== Labeo rohita ROHU_026262 Histone H1 ==

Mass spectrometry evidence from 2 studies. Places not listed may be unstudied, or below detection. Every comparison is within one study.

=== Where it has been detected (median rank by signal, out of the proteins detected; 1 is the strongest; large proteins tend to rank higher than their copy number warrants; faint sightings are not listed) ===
  kidney — rank 380 of 820 (1 study)
  kidney (Labeo rohita with Edwardsiella tarda) — rank 420 of 660 (1 study)
  intestine — rank 1100 of 2000 (1 study)